Proteins in plasma extracellular vesicles from people with metastatic lung adenocarcinoma compared with metastatic melanoma

Extracellular vesicles were isolated by size-exclusion chromatography from the blood plasma of patients with metastatic lung adenocarcinoma or metastatic malignant melanoma. Their proteins were compared between the two cancer types by isobaric-tag mass spectrometry after deep peptide fractionation by isoelectric focusing. Vesicle fractions prepared this way from plasma still carry lipoproteins, soluble plasma proteins and platelet-derived material alongside vesicles released by tumour and other cells.

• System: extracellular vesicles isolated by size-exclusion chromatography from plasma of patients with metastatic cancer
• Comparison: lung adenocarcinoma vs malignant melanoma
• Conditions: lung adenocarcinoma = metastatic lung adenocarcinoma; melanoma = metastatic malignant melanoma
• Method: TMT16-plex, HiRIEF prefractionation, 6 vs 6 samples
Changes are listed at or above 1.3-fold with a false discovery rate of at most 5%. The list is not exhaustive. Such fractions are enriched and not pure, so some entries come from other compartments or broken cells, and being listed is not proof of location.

Of 915 proteins tested, 1 was higher and none lower in “lung adenocarcinoma” than in “melanoma”.

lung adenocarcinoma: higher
MUC1 (mucin 1, cell surface associated): 4.6×.

MUC1 is a large transmembrane mucin made abundantly by lung adenocarcinoma and other glandular epithelia, and its shed extracellular part is measured clinically in serum as KL-6 or CA15-3. Its higher level in vesicles from lung adenocarcinoma patients therefore fits the tumour's epithelial origin. The groups are small, and patients differ in more than tumour type, including age, sex and treatment history.